# Rattus norvegicus Trappc1 – Trafficking protein particle complex subunit 1

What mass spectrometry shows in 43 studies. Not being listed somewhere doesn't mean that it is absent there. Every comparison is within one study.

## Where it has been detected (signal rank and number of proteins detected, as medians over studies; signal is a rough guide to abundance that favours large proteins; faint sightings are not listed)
cultured neuronal cells [#1500 of 6300 (1 study)]
NR8383 cells [#1900 of 6000 (1 study)]
PC12 cells [#1300 of 2900 (2 studies, 920 to 1800)]
cerebellum molecular layer [#1900 of 5100 (1 study)]
prostate [#1800 of 3900 (1 study)]
brain [#1600 of 2800 (2 studies, 1500 to 1700)]
spinal cord [#2200 of 5500 (4 studies, 1700 to 3600)]
testis [#1700 of 2900 (3 studies, 1500 to 2900)]
frontal cortex [#2400 of 5800 (2 studies, 1500 to 3300)]
oligodendrocyte precursor cells [#1900 of 3400 (1 study)]
heart left ventricle [#2000 of 3900 (1 study)]
spleen [#1700 of 2600 (1 study)]
kidney [#1800 of 2900 (3 studies, 1800 to 4000)]
spermatocytes [#2300 of 4300 (1 study)]
liver [#2700 of 5900 (2 studies, 2300 to 3100)]
heart [#2400 of 4600 (5 studies, 2300 to 3900)]
hippocampus [#2900 of 6400 (4 studies, 2400 to 3300)]
cerebellar white matter [#2500 of 4900 (1 study)]
spermatids [#2400 of 4200 (1 study)]
glomerulus [#3000 of 6200 (1 study)]
kidney tubules [#3000 of 5900 (1 study)]
thymus [#2400 of 3800 (1 study)]
lateral septum [#2600 of 3800 (1 study)]
primitive heart tube [#3600 of 7100 (1 study)]
Sertoli cells [#2900 of 4400 (1 study)]
INS-1E cells [#4400 of 10000 (1 study)]
heart primordium [#3800 of 7200 (1 study)]
trigeminal ganglion [#3100 of 4800 (1 study)]
bone marrow mesenchymal stromal cells [#4000 of 7300 (1 study)]
medial amygdala [#3100 of 4500 (1 study)]
lung [#3400 of 5100 (3 studies, 1500 to 3700)]
left atrium [#3700 of 5600 (1 study)]
right atrium [#3800 of 5700 (1 study)]
neurointermediate lobe of pituitary [#4700 of 7300 (2 studies, 4700 to 4800)]

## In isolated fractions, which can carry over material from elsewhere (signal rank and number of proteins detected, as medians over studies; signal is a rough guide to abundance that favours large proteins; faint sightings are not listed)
brain, synaptic vesicles [#220 of 3200 (1 study)]

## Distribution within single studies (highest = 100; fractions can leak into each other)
fractions of INS-1E cells: cytoplasm 100, nucleus 68, whole 52, membranes 48

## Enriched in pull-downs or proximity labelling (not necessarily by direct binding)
AKAP2 immunoprecipitation vs control IgG, in anti-AKAP2 immunoprecipitations from primary rat cardiac fibroblasts: quantified only in AKAP2 IP (n=3)

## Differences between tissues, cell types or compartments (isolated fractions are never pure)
synaptic vesicle fraction vs synaptosome fraction, in Rattus norvegicus brain: 7.7-fold higher (n=3)
liver vs brain, in Rattus norvegicus: 5-fold lower (n=8, technical repeats)
testis vs kidney, in Rattus norvegicus: 1.9-fold higher (n=4)